## EIF3J (Eukaryotic translation initiation factor 3 subunit J) in Sus scrofa [A0A5G2R3H6]

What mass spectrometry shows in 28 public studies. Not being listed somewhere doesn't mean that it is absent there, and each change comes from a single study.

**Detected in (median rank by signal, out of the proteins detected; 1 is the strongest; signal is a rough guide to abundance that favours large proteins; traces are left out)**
- skeletal muscle [#200 of 780 (1 study)]
- endometrium [#550 of 5100 (1 study)]
- liver [#620 of 5600 (1 study)]
- skeletal muscle [#510 of 3000 (1 study)]
- pancreatic ductal organoids [#890 of 8300 (1 study)]
- longissimus dorsi muscle [#740 of 5100 (1 study)]
- pancreas [#890 of 6500 (2 studies, 840 to 940)]
- fermented sausage (Sus scrofa with Lactococcus lactis) [#500 of 1900 (1 study)]
- jejunum [#700 of 3500 (1 study)]
- lung [#680 of 2800 (2 studies, 110 to 1200)]
- IPEC-J2 cells (Sus scrofa with Salmonella enterica) [#600 of 2100 (1 study)]
- left ventricle [#990 of 5000 (1 study)]
- heart left ventricle [#720 of 2400 (2 studies, 570 to 860)]
- right ventricle [#1100 of 5000 (1 study)]
- oocytes [#650 of 1700 (1 study)]
- anterior pituitary cells [#1300 of 6400 (1 study)]
- right atrium [#1200 of 5200 (1 study)]
- IPEC-J2 cells [#760 of 2000 (1 study)]
- left atrium [#1300 of 5200 (1 study)]
- duodenum [#1100 of 3500 (1 study)]
- peripheral blood mononuclear cells [#980 of 2800 (1 study)]
- cerebral cortex [#1400 of 4600 (1 study)]
- lung [#1400 of 4200 (2 studies, 1400 to 1500)]
- airway leukocytes [#1100 of 2400 (1 study)]
- proximal colon [#1300 of 3500 (1 study)]
- stomach pylorus [#1300 of 3000 (1 study)]
- lung lower lobe [#1400 of 3200 (1 study)]
- cecum [#1500 of 3500 (1 study)]
- breast [#1200 of 2200 (1 study)]
- lung upper lobe [#1400 of 2900 (1 study)]
- distal colon [#1500 of 3200 (1 study)]
- caudate nucleus [#2000 of 5100 (1 study)]
- kidney [#1700 of 3300 (1 study)]
- stomach fundus [#1500 of 2400 (1 study)]
- granulosa cells [#1900 of 3700 (2 studies, 1700 to 2100)]
- ileum [#1900 of 3300 (1 study)]
- pituitary gland [#2800 of 6400 (1 study)]